PRXL2A – Peroxiredoxin-like 2A, Macaca mulatta [H9Z3J8]

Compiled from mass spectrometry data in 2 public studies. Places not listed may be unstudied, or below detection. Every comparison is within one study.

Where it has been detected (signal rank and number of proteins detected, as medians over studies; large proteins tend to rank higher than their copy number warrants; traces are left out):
  adrenal gland; rank 940 of 7100 (1 study)
  supramarginal gyrus; rank 890 of 6200 (1 study)
  hypothalamus; rank 960 of 6100 (1 study)
  frontal pole; rank 1000 of 6000 (1 study)
  superior temporal gyrus; rank 1100 of 6000 (1 study)
  kidney; rank 1100 of 5900 (1 study)
  thymus; rank 1200 of 6800 (1 study)
  pancreas; rank 1100 of 5300 (1 study)
  dorsolateral prefrontal cortex; rank 540 of 1100 (1 study)
  hippocampus; rank 1200 of 5800 (1 study)
  primary visual cortex; rank 580 of 1200 (1 study)
  skin of back; rank 1200 of 5300 (1 study)
  facial skin; rank 1000 of 3400 (1 study)
  liver; rank 1300 of 4900 (1 study)
  duodenum; rank 1500 of 5900 (1 study)
  entorhinal cortex; rank 740 of 1300 (1 study)
  thyroid gland; rank 1500 of 5000 (1 study)
  fallopian tube; rank 1900 of 6400 (1 study)
  stomach; rank 2000 of 6600 (1 study)
  pituitary gland; rank 2300 of 7200 (1 study)
  lung; rank 2200 of 6200 (1 study)
  carotid artery; rank 1900 of 4500 (1 study)
  heart; rank 1800 of 3300 (1 study)
  uterus; rank 2300 of 4800 (1 study)
  ileocecum; rank 2500 of 5300 (1 study)
  ovary; rank 2300 of 4400 (1 study)
  femoral artery; rank 2400 of 3500 (1 study)
  aortic arch; rank 2900 of 4800 (1 study)
  cecum; rank 3500 of 6500 (1 study)
  spleen; rank 3800 of 6400 (1 study)